# Proteins co-purifying with HA-tagged AIFM1 from human HEK293T AIFM1 knockout cells (rows 1–139 of 279)

AIFM1 is a flavoprotein anchored in the mitochondrial inner membrane that faces the intermembrane space, where it binds the import factor MIA40 (CHCHD4). HA-tagged AIFM1 was expressed from an inducible construct in HEK293T cells lacking endogenous AIFM1. Anti-HA immunoprecipitates were compared with mock immunoprecipitates from cells without the tagged protein.

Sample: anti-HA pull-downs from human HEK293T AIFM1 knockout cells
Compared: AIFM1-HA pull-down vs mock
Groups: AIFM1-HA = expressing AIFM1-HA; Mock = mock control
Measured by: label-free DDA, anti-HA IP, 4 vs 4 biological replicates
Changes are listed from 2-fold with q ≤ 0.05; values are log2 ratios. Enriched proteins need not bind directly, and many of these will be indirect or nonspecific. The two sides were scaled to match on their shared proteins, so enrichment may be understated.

Of 723 proteins tested, 279 were enriched.

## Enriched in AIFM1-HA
Gene	Protein	Log2 fold change	Replicates agreeing	q
AIFM1	Apoptosis-inducing factor 1, mitochondrial	+6.3	4/4	5e-06
SND1	Staphylococcal nuclease domain-containing protein 1	+5.1	4/4	5e-06
GART	Trifunctional purine biosynthetic protein adenosine-3	+5.1	4/4	2e-05
PSMC5	26S proteasome regulatory subunit 8	+4.7	4/4	5e-06
CBS	Cystathionine beta-synthase	+4.4	4/4	8e-06
IMMT	MICOS complex subunit MIC60	+4.3	4/4	5e-06
EPRS1	Bifunctional glutamate/proline--tRNA ligase	+4.1	4/4	7e-06
HPRT1	Hypoxanthine-guanine phosphoribosyltransferase	+4.0	4/4	5e-06
PSMD2	26S proteasome non-ATPase regulatory subunit 2	+4.0	4/4	7e-06
STOML2	Stomatin-like protein 2, mitochondrial	+3.7	4/4	6e-06
RUVBL2	RuvB-like 2	+3.7	4/4	3e-05
KARS1	Lysine--tRNA ligase	+3.5	4/4	7e-05
AHCY	Adenosylhomocysteinase	+2.9	4/4	5e-06
MCM4	DNA replication licensing factor MCM4	+2.9	4/4	8e-06
FDPS	Farnesyl pyrophosphate synthase	+2.8	4/4	1e-05
PGD	6-phosphogluconate dehydrogenase, decarboxylating	+2.6	4/4	5e-06
PRDX2	Peroxiredoxin-2	+2.6	4/4	2e-05
MARS1	Methionine--tRNA ligase, cytoplasmic	+2.6	4/4	0.0004
SLC25A13	Electrogenic aspartate/glutamate antiporter SLC25A13, mitochondrial	+2.6	4/4	0.005
LDHA	L-lactate dehydrogenase A chain	+2.5	4/4	5e-06
SLC25A5	ADP/ATP translocase 2	+2.5	4/4	4e-05
RAB1B	Ras-related protein Rab-1B	+2.5	4/4	6e-06
SLC16A1	Monocarboxylate transporter 1	+2.4	4/4	0.0001
PSMC2	26S proteasome regulatory subunit 7	+2.4	4/4	4e-05
DARS1	Aspartate--tRNA ligase, cytoplasmic	+2.4	4/4	4e-05
PSMC4	26S proteasome regulatory subunit 6B	+2.4	4/4	0.002
PDHB	Pyruvate dehydrogenase E1 component subunit beta, mitochondrial	+2.3	4/4	8e-05
HSPA9	Stress-70 protein, mitochondrial	+2.3	4/4	1e-05
LDHB	L-lactate dehydrogenase B chain	+2.3	4/4	0.0002
HSD17B4	Peroxisomal multifunctional enzyme type 2	+2.2	4/4	9e-05
QARS1	Glutamine--tRNA ligase	+2.2	4/4	0.002
CCT4	T-complex protein 1 subunit delta	+2.2	4/4	3e-05
ARF4	ADP-ribosylation factor 4	+2.2	4/4	8e-06
HDHD5	Haloacid dehalogenase-like hydrolase domain-containing 5	+2.1	4/4	0.0004
CCT8	T-complex protein 1 subunit theta	+2.1	4/4	8e-06
CTPS1	CTP synthase 1	+2.1	4/4	8e-05
PHB1	Prohibitin 1	+2.1	4/4	8e-05
HADHB	Trifunctional enzyme subunit beta, mitochondrial	+2.1	4/4	0.0001
PFAS	Phosphoribosylformylglycinamidine synthase	+2.0	4/4	0.001
SHMT2	Serine hydroxymethyltransferase, mitochondrial	+2.0	4/4	0.0001
ATP5F1A	ATP synthase F(1) complex subunit alpha, mitochondrial	+2.0	4/4	1e-05
UQCRC1	Cytochrome b-c1 complex subunit 1, mitochondrial	+2.0	4/4	0.004
IARS1	Isoleucine--tRNA ligase, cytoplasmic	+2.0	4/4	0.0002
ACAT1	Acetyl-CoA acetyltransferase, mitochondrial	+1.9	4/4	9e-05
NSF	Vesicle-fusing ATPase	+1.9	4/4	0.004
CCT5	T-complex protein 1 subunit epsilon	+1.9	4/4	0.0002
VARS1	Valine--tRNA ligase	+1.9	4/4	0.001
COPB2	Coatomer subunit beta'	+1.9	4/4	0.0008
COPE	Coatomer subunit epsilon	+1.8	4/4	0.0002
NUP93	Nuclear pore complex protein Nup93	+1.8	4/4	0.007
SDHA	Succinate dehydrogenase [ubiquinone] flavoprotein subunit, mitochondrial	+1.8	4/4	0.0002
EEF1G	Elongation factor 1-gamma	+1.8	4/4	2e-05
ALDH18A1	Delta-1-pyrroline-5-carboxylate synthase	+1.8	4/4	0.0001
SARS1	Serine--tRNA ligase, cytoplasmic	+1.8	4/4	0.0007
PSMD10	26S proteasome non-ATPase regulatory subunit 10	+1.8	4/4	0.0003
TUFM	Elongation factor Tu, mitochondrial	+1.8	4/4	4e-05
TARS1	Threonine--tRNA ligase 1, cytoplasmic	+1.8	4/4	0.0001
CCT3	T-complex protein 1 subunit gamma	+1.7	4/4	2e-05
PA2G4	Proliferation-associated protein 2G4	+1.7	4/4	5e-05
RARS1	Arginine--tRNA ligase, cytoplasmic	+1.7	4/4	0.0002
PMPCB	Mitochondrial-processing peptidase subunit beta	+1.7	4/4	0.0005
TCP1	T-complex protein 1 subunit alpha	+1.7	4/4	8e-05
MCM6	DNA replication licensing factor MCM6	+1.7	4/4	0.0002
IDH3A	Isocitrate dehydrogenase [NAD] subunit alpha, mitochondrial	+1.7	4/4	0.002
TBCE	Tubulin-specific chaperone E	+1.7	4/4	0.001
BPNT1	3'(2'),5'-bisphosphate nucleotidase 1	+1.7	4/4	0.008
ABCE1	ATP-binding cassette sub-family E member 1	+1.6	4/4	0.0004
ABHD14B	Putative protein-lysine deacylase ABHD14B	+1.6	4/4	0.002
PDHA1	Pyruvate dehydrogenase E1 component subunit alpha, somatic form, mitochondrial	+1.6	4/4	0.002

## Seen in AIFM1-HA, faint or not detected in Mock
Gene	Description	Replicates detected
CHCHD3	MICOS complex subunit MIC19	4/4
CHCHD4	Mitochondrial intermembrane space import and assembly protein 40	4/4
RAB39A	Ras-related protein Rab-39A	4/4
SLC1A5	Neutral amino acid transporter B(0)	4/4
PRDX3	Thioredoxin-dependent peroxide reductase, mitochondrial	4/4
SFXN1	Sideroflexin-1	4/4
PRPS1/PRPS1L1	Ribose-phosphate pyrophosphokinase 1	4/4
APOOL	MICOS complex subunit MIC27	4/4
EEF1B2	Elongation factor 1-beta	4/4
ATP5MG	ATP synthase F(0) complex subunit g, mitochondrial	4/4
SLC25A3	Solute carrier family 25 member 3	4/4
ACAT2	Acetyl-CoA acetyltransferase, cytosolic	4/4
P4HB	Protein disulfide-isomerase	4/4
SEC61A1	Protein transport protein Sec61 subunit alpha isoform 1	4/4
HAX1	HCLS1-associated protein X-1	4/4
RAP1A	Ras-related protein Rap-1A	4/4
CLIC1	Chloride intracellular channel protein 1	4/4
IDE	Insulin-degrading enzyme	4/4
ATP1A1	Sodium/potassium-transporting ATPase subunit alpha-1	4/4
SLC25A1	Tricarboxylate transport protein, mitochondrial	4/4
MTHFD1L	Monofunctional C1-tetrahydrofolate synthase, mitochondrial	4/4
PSMD1	26S proteasome non-ATPase regulatory subunit 1	4/4
AGPS	Alkyldihydroxyacetonephosphate synthase, peroxisomal	4/4
TOMM22	Mitochondrial import receptor subunit TOM22 homolog	4/4
GRHPR	Glyoxylate reductase/hydroxypyruvate reductase	4/4
ALDH7A1	Alpha-aminoadipic semialdehyde dehydrogenase	4/4
PSMD11	26S proteasome non-ATPase regulatory subunit 11	4/4
SERPINH1	Serpin H1	4/4
UQCRFS1/UQCRFS1P1	Cytochrome b-c1 complex subunit Rieske, mitochondrial	4/4
ARF5	ADP-ribosylation factor 5	4/4
PGAM5	Serine/threonine-protein phosphatase PGAM5, mitochondrial	4/4
ALDH1B1	Aldehyde dehydrogenase X, mitochondrial	4/4
NDUFA13	NADH dehydrogenase [ubiquinone] 1 alpha subcomplex subunit 13	4/4
HADH	Hydroxyacyl-coenzyme A dehydrogenase, mitochondrial	4/4
PSMA5	Proteasome subunit alpha type-5	4/4
STRAP	Serine-threonine kinase receptor-associated protein	4/4
GSTM3	Glutathione S-transferase Mu 3	4/4
LBR	Delta(14)-sterol reductase LBR	4/4
IARS2	Isoleucine--tRNA ligase, mitochondrial	4/4
RAC1/RAC3/RAC2	Ras-related C3 botulinum toxin substrate 1	4/4
UCHL5	Ubiquitin carboxyl-terminal hydrolase isozyme L5	4/4
PRPSAP2	Phosphoribosyl pyrophosphate synthase-associated protein 2	4/4
SUCLG1	Succinate--CoA ligase [ADP/GDP-forming] subunit alpha, mitochondrial	4/4
ELOC	Elongin-C	4/4
GARS1	Glycine--tRNA ligase	4/4
HSD17B12	Very-long-chain 3-oxoacyl-CoA reductase	4/4
NANS	N-acetylneuraminate-9-phosphate synthase	4/4
WWOX	WW domain-containing oxidoreductase	4/4
SLC25A24	Mitochondrial adenyl nucleotide antiporter SLC25A24	4/4
CDC37	Hsp90 co-chaperone Cdc37	4/4
VTA1	Vacuolar protein sorting-associated protein VTA1 homolog	4/4
SSR1	Translocon-associated protein subunit alpha	4/4
GLA	Alpha-galactosidase A	4/4
PPP6C	Serine/threonine-protein phosphatase 6 catalytic subunit	4/4
RPL12	Large ribosomal subunit protein uL11	4/4
SDHB	Succinate dehydrogenase [ubiquinone] iron-sulfur subunit, mitochondrial	4/4
MGST3	Glutathione S-transferase 3, mitochondrial	4/4
GPD1L	Glycerol-3-phosphate dehydrogenase 1-like protein	4/4
IFT25	Intraflagellar transport protein 25 homolog	4/4
FARSB	Phenylalanine--tRNA ligase beta subunit	4/4
USP14	Ubiquitin carboxyl-terminal hydrolase 14	4/4
AGK	Acylglycerol kinase, mitochondrial	4/4
GLRX3	Glutaredoxin-3	4/4
CANX	Calnexin	4/4
NAA15	N-alpha-acetyltransferase 15, NatA auxiliary subunit	4/4
RAB14	Ras-related protein Rab-14	4/4
ARL8B	ADP-ribosylation factor-like protein 8B	4/4
FAF2	FAS-associated factor 2	4/4
ARL1	ADP-ribosylation factor-like protein 1	4/4
SAR1A	Small COPII coat GTPase SAR1A	4/4

Besides the bait, the MICOS subunits MIC60 (IMMT), MIC19 (CHCHD3) and MIC27 (APOOL) and CHCHD4 were recovered with AIFM1, together with inner-membrane carriers such as SLC25A3, SLC25A5 and SLC25A13. Many abundant cytosolic proteins, including tRNA ligases, proteasome subunits and purine synthesis enzymes, are also enriched. These are likely nonspecific background that is captured more efficiently alongside the bait, and should not be read as AIFM1 partners without independent support.